CDK5RAP2 co-immunoprecipitation from DMSO-treated human iPSC-derived neural stem cells

Human induced pluripotent stem cells were differentiated into neural stem cells and harvested on day 15 of culture after DMSO vehicle treatment. Endogenous CDK5RAP2 was immunoprecipitated from whole-cell lysates and compared with beads processed without antibody. CDK5RAP2 (CEP215) is a pericentriolar material protein that recruits gamma-tubulin ring complexes to the centrosome, and its mutation causes primary microcephaly.

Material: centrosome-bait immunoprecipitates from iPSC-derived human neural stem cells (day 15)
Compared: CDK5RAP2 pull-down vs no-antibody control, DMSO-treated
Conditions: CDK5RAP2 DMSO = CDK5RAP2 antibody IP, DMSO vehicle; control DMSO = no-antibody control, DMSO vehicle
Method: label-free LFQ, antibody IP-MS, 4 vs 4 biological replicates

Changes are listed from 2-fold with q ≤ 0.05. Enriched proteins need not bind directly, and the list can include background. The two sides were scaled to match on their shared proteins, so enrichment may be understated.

Of 446 proteins tested, 62 were enriched.

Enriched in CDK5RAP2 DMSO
AHNAK [Q09666] — 180-fold, 4/4 agree
NUDT21 [O43809] — 23-fold, 4/4 agree

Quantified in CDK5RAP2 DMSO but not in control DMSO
CDK5RAP2 [Q96SN8] — 4/4 replicates
PRKAR2A [P13861] — 4/4 replicates
PCNT [O95613] — 4/4 replicates
AKAP9 [Q99996] — 4/4 replicates
OGA [O60502] — 4/4 replicates
SOAT1 [P35610] — 4/4 replicates
PHLDB1 [Q86UU1] — 4/4 replicates
PRKAR2B [P31323] — 4/4 replicates
PRKACA [P17612] — 4/4 replicates
H3-3A/H3C1/H3-4/… [P84243] — 4/4 replicates
EIF2B1 [Q14232] — 4/4 replicates
EIF2B4 [Q9UI10] — 4/4 replicates
EIF2B2 [P49770] — 4/4 replicates
TRIM21 [P19474] — 4/4 replicates
PDE4DIP [Q5VU43] — 4/4 replicates
EIF2B3 [Q9NR50] — 4/4 replicates
EIF2B5 [Q13144] — 4/4 replicates
GIT1 [Q9Y2X7] — 4/4 replicates
LZTS2 [Q9BRK4] — 4/4 replicates
ARHGEF7 [Q14155] — 4/4 replicates
HMGCR [P04035] — 4/4 replicates
RBBP8 [Q99708] — 4/4 replicates
CETN2 [P41208] — 4/4 replicates
KIF20A [O95235] — 4/4 replicates
TFG [Q92734] — 4/4 replicates
CETN3 [O15182] — 4/4 replicates
TBL1XR1 [Q9BZK7] — 4/4 replicates
RASAL2 [Q9UJF2] — 4/4 replicates
ANKEF1 [Q9NU02] — 4/4 replicates
RB1CC1 [Q8TDY2] — 4/4 replicates
ATRX [P46100] — 4/4 replicates
PDHB [P11177] — 4/4 replicates
SLMAP [Q14BN4] — 4/4 replicates
RELA [Q04206] — 4/4 replicates
CEP68 [Q76N32] — 4/4 replicates
RAD50 [Q92878] — 4/4 replicates
DCTN1 [Q14203] — 4/4 replicates
CENPF [P49454] — 4/4 replicates
GLS [O94925] — 4/4 replicates
CPSF6 [Q16630] — 4/4 replicates
NCOR1 [O75376] — 4/4 replicates
FAM171A1 [Q5VUB5] — 4/4 replicates
EML3 [Q32P44] — 4/4 replicates
GIT2 [Q14161] — 4/4 replicates
SCYL2 [Q6P3W7] — 4/4 replicates
SIPA1L2 [Q9P2F8] — 4/4 replicates
PRMT5 [O14744] — 4/4 replicates
WDR77 [Q9BQA1] — 4/4 replicates
DCAF7 [P61962] — 4/4 replicates
TEX9 [Q8N6V9] — 4/4 replicates
CHMP4B [Q9H444] — 4/4 replicates
CEP290 [O15078] — 4/4 replicates
CEP350 [Q5VT06] — 4/4 replicates
TRIM27 [P14373] — 4/4 replicates
CPVL [Q9H3G5] — 4/4 replicates
DBT [P11182] — 4/4 replicates
PDHA1 [P08559] — 4/4 replicates
PDHX [O00330] — 4/4 replicates
SF3A3 [Q12874] — 4/4 replicates
PGAM5 [Q96HS1] — 4/4 replicates

CDK5RAP2 co-purified with pericentrin, AKAP9 (AKAP450) and the PKA regulatory subunits RII-alpha and RII-beta together with the catalytic subunit, a known pericentriolar anchoring assembly. AHNAK, NUDT21 and histone H3 are frequent co-purifiers in antibody pull-downs, and the control contained no antibody, so their specificity is uncertain.